Title: NIT2 (CN hydrolase domain-containing protein), Gallus gallus

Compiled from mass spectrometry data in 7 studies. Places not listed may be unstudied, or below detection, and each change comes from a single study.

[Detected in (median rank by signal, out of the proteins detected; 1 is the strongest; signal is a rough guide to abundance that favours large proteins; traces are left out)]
• liver	#610 of 5300 (1 study)
• brain	#2000 of 6300 (1 study)
• bursa of Fabricius (Gallus gallus with Reticuloendotheliosis virus)	#2000 of 5600 (1 study)
• DT40 cells	#3200 of 6100 (1 study)
• midbrain	#3200 of 5800 (1 study)

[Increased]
• chondrogenic micromass cultures from chicken embryonic limb bud chondroprogenitor cells | day 15 vs day 1 of chondrogenic culture | 2.4x (n=3)
• chondrogenic micromass cultures from chicken embryonic limb bud chondroprogenitor cells | day 6 vs day 1 of chondrogenic culture | 3.7x (n=3)

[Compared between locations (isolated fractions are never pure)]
• Gallus gallus embryo cells | migrasomes (collagen) vs cell body | 1.5x lower (n=3)